== Rattus norvegicus NADH dehydrogenase [ubiquinone] 1 alpha subcomplex subunit 2 (Ndufa2) [D3ZS58] ==

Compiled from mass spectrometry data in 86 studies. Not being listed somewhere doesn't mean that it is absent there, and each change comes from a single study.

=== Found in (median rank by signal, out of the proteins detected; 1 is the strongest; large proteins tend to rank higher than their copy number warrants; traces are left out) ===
- kidney tubules  no. 170 of 5900 (1 study)
- cerebral cortex  no. 140 of 3900 (1 study)
- left ventricle  no. 230 of 5400 (1 study)
- atrial cardiomyocytes  no. 230 of 4400 (1 study)
- heart left ventricle  no. 240 of 3300 (5 studies, 200 to 980)
- glomerulus  no. 330 of 6200 (1 study)
- right ventricle  no. 320 of 5300 (1 study)
- heart  no. 230 of 2100 (9 studies, middle half 210 to 460)
- cerebellum molecular layer  no. 360 of 5100 (1 study)
- cerebellar white matter  no. 350 of 4900 (1 study)
- right atrium  no. 400 of 5700 (1 study)
- left atrium  no. 410 of 5600 (1 study)
- kidney  no. 480 of 5100 (3 studies, 210 to 540)
- nucleus accumbens  no. 590 of 5900 (2 studies, 440 to 740)
- tibialis anterior muscle  no. 200 of 640 (1 study)
- spinal dorsal horn  no. 340 of 1700 (1 study)
- skeletal muscle  no. 530 of 3400 (1 study)
- medial prefrontal cortex  no. 670 of 4500 (1 study)
- hippocampus  no. 650 of 4200 (10 studies, middle half 560 to 930)
- trigeminal ganglion  no. 700 of 4800 (1 study)
- neocortex  no. 650 of 3300 (1 study)
- brain  no. 630 of 3000 (4 studies, 350 to 650)
- plantaris muscle  no. 390 of 1100 (1 study)
- Sertoli cells  no. 800 of 4400 (1 study)
- spermatocytes  no. 800 of 4300 (1 study)
- oligodendrocyte precursor cells  no. 710 of 3400 (1 study)
- INS-1E cells  no. 1000 of 6300 (2 studies, 990 to 1100)
- liver  no. 790 of 3500 (6 studies, 410 to 1100)
- bone marrow mesenchymal stromal cells  no. 1200 of 7300 (1 study)
- spinal cord  no. 1200 of 6700 (2 studies, 660 to 1700)
- primary hepatocytes  no. 660 of 2200 (1 study)
- frontal cortex  no. 1100 of 5800 (2 studies, 420 to 1800)
- primitive heart tube  no. 1200 of 7100 (1 study)
- spermatids  no. 1100 of 4200 (1 study)
- cortical neurons  no. 1000 of 3300 (2 studies, 860 to 1100)
- liver microtissues  no. 530 of 880 (1 study)
- cardiomyocytes  no. 1200 of 4000 (3 studies, 250 to 1800)
- lung  no. 1600 of 7600 (2 studies, 1000 to 2200)
- visual cortex  no. 840 of 1900 (1 study)
- prostate  no. 1200 of 3900 (1 study)
- heart primordium  no. 1800 of 7200 (1 study)
- medial amygdala  no. 1500 of 4500 (1 study)
- RCS cells  no. 1400 of 3400 (1 study)
- neurointermediate lobe of pituitary  no. 2100 of 7400 (2 studies, 1300 to 3000)
- testis  no. 1700 of 4400 (2 studies, 1600 to 1700)
- cochlea  no. 1200 of 2000 (1 study)
- R28 cells  no. 1700 of 4200 (1 study)
- thymus  no. 1700 of 3800 (1 study)
- submandibular gland  no. 1900 of 4700 (1 study)
- cultured neuronal cells  no. 2300 of 6300 (1 study)
- astrocytes  no. 1800 of 3700 (1 study)
- cardiomyocyte-neuron co-culture  no. 1700 of 2500 (1 study)
- INS-1 cells  no. 3400 of 5000 (1 study)

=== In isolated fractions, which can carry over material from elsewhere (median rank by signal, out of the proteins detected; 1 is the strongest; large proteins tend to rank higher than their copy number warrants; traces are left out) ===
- right ventricle, mitochondria  no. 74 of 2500 (1 study)
- kidney, mitochondria  no. 74 of 810 (1 study)
- INS-1E cells, nucleus  no. 670 of 9300 (1 study)
- striatum, membranes  no. 380 of 2400 (1 study)
- heart, mitochondria  no. 220 of 790 (1 study)
- INS-1E cells, membranes  no. 870 of 9300 (1 study)
- frontal cortex, synaptosomes  no. 1000 of 6700 (1 study)
- liver, microsomes  no. 1100 of 5400 (1 study)
- hippocampus, synaptoneurosomes  no. 1000 of 3800 (1 study)
- L6 myoblasts, membranes  no. 1800 of 6200 (1 study)

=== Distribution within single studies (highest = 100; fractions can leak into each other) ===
- left ventricle 100, right ventricle 57, left atrium 37, right atrium 33
- kidney 100, skeletal muscle 70, testis 16, lung 10
- kidney 100, brain 84, liver 55, testis 29
- tumor cell spheroids 100, microvascular fragment spheroids 52, angiotumoroids 39
- fractions of INS-1E cells: nucleus 100, membranes 47, whole 42, cytoplasm 1

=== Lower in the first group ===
- angiotumoroids of primary rat breast tumor cells co-cultured with adipose-derived microvascular fragments in low-attachment culture vs spheroids of primary rat breast tumor cells grown in low-attachment culture; angiotumoroid (tumor cells plus microvascular fragments) vs tumor cell spheroid: 2.6x (n=4)
- neonatal rat ventricular myocytes in culture; Tbx18 transduction vs GFP transduction: 1.5x (n=5)

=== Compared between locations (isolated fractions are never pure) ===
- Rattus norvegicus; brain vs liver: 1.6x higher (n=3)
- femoral bone tissue of rats; defect callus with scaffold vs contralateral bone, diabetic rats, 21 days: 1.7x higher (n=4)
- Rattus norvegicus INS-1E cells; cytoplasm vs total lysate: 58x lower (n=3)
- Rattus norvegicus INS-1E cells; nucleus vs total lysate: 2.2x higher (n=3)
- Rattus norvegicus; kidney vs liver: 1.7x higher (n=3)
- Rattus norvegicus; tubules vs glomeruli, after ex vivo perifusion: 3.1x higher (n=3)
- heart tissue of rats; left atrium vs left ventricle: 2.7x lower (n=3)
- Rattus norvegicus; lung vs kidney: 10x lower (n=4)
- Rattus norvegicus; testis vs kidney: 6.1x lower (n=4)
- Rattus norvegicus; testis vs liver: 1.8x lower (n=3)